Chchd2l3 (Coiled-coil-helix-coiled-coil-helix domain containing 2), Rattus norvegicus

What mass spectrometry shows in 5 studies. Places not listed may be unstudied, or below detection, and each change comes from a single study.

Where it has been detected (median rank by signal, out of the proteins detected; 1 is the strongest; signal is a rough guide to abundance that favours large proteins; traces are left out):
• bone marrow mesenchymal stromal cells [rank 1300 of 7300 (1 study)]
• cerebral cortex [rank 1900 of 3900 (1 study)]
• hippocampus [rank 2600 of 4000 (1 study)]

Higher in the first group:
• angiotumoroid (tumor cells plus microvascular fragments) vs tumor cell spheroid, in angiotumoroids of primary rat breast tumor cells co-cultured with adipose-derived microvascular fragments in low-attachment culture vs spheroids of primary rat breast tumor cells grown in low-attachment culture: 1.6× (n=4)

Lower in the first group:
• cryoapplication spinal cord injury site vs intact (15 h), in spinal cord of adult Sprague-Dawley rats: 1.6× (n=2)